Title: Trypanosoma cruzi TCDM_03229 Cilia- and flagella-associated protein 36

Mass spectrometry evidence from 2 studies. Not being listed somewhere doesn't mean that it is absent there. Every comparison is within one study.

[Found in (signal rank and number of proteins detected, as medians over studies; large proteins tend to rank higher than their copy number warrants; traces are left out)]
* cultured cells (Trypanosoma cruzi with Rattus norvegicus) — rank 310 of 3100 (1 study)
* cultured cells — rank 620 of 3400 (2 studies, 280 to 950)

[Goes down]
* metacyclic trypomastigotes vs epimastigotes, in Trypanosoma cruzi Sylvio X10 metacyclic trypomastigotes purified from culture vs Trypanosoma cruzi Sylvio X10 epimastigotes from axenic culture: 1.5-fold (n=4)
* cell-derived trypomastigotes vs epimastigotes, in Trypanosoma cruzi Sylvio X10 cell culture-derived trypomastigotes from infected H9-C2 cardiomyocyte cultures vs Trypanosoma cruzi Sylvio X10 epimastigotes from axenic culture: 1.4-fold (n=4)